**Pseudomonas putida hisI Phosphoribosyl-AMP cyclohydrolase**

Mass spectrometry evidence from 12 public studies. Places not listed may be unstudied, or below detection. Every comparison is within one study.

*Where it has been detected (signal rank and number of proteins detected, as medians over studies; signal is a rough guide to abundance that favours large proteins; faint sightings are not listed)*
cultured cells — no. 1000 of 2100 (12 studies, middle half 860 to 1200)

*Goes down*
acetate vs glucose as carbon source — Pseudomonas putida KT2440 wild-type strain cultures — 2.5x (n=3)
glucose with acetate vs glucose alone — Pseudomonas putida KT2440 wild-type strain cultures — 2.4x (n=3)
CRISPRi array targeting PP_0368, PP_0528, PP_0751, PP_0815 vs control strain — Pseudomonas putida KT2440 engineered strains for isoprenol production — 2.9x (n=3)